Title: CPB2, Carboxypeptidase B2 in Bos taurus

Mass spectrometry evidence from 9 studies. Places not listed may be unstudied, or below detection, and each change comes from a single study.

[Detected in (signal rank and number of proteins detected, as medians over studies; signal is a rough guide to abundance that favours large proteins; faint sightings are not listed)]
- blood serum: rank 70 of 400 (1 study)
- blood plasma: rank 130 of 180 (1 study)
- cottage cheese (microbial community with Bos taurus): rank 450 of 700 (1 study)
- submandibular gland: rank 1900 of 3100 (1 study)
- kidney: rank 2700 of 5200 (1 study)

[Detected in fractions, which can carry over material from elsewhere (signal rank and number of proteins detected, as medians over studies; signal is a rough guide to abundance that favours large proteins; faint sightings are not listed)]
- fetal bovine serum, small extracellular vesicles: rank 93 of 800 (1 study)
- blood serum, filter-retained particles: rank 200 of 1100 (1 study)

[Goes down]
- conventional differentiation medium vs undifferentiated myoblasts in myoblast medium — primary bovine myoblast lines derived from skeletal muscle and expanded in culture — 1.6-fold (n=2)

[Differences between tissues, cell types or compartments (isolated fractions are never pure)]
- ovarian cortex vs ovarian medulla — Bos taurus decellularized extracellular matrix — 2.2-fold lower (n=10)